# Effect of PDRG1 knockdown on RRP1B-associated proteins in human HEK293T cells

PDRG1 is one of the prefoldin-like subunits of the PAQosome, an HSP90 co-chaperone complex that helps assemble several multiprotein complexes. HEK293T cells were treated with siRNA against PDRG1 or with a non-targeting siRNA and then expressed 3xFLAG-tagged RRP1B, a nucleolar ribosome biogenesis factor. Proteins co-purifying with RRP1B were compared between the two conditions.

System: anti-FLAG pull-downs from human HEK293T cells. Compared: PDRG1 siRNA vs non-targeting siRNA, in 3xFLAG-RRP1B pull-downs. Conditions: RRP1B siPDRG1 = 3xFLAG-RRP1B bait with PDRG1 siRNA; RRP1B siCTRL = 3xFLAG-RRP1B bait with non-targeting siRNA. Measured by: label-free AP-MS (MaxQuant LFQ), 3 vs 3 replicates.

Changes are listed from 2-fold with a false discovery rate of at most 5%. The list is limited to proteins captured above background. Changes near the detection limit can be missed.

Of 536 proteins tested, 2 were higher and 1 lower in “RRP1B siPDRG1” than in “RRP1B siCTRL”.

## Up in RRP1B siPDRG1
symbol,description,fold_change,consistent_replicates,q
SET/SETSIP,Protein SET,2.7x,3/3,0.002
KPNA1,Importin subunit alpha-5,2.4x,3/3,0.004

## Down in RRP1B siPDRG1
symbol,name,fold_change,consistent_replicates,q
WDR12,Ribosome biogenesis protein WDR12,2.1x,3/3,0.01

Three RRP1B-associated proteins pass the significance cutoff. SET, a known RRP1B partner, and KPNA1 move in the same direction after knockdown of the other prefoldin-like PAQosome subunits URI1 and UXT, which suggests a common consequence of disturbing this module rather than an effect unique to PDRG1.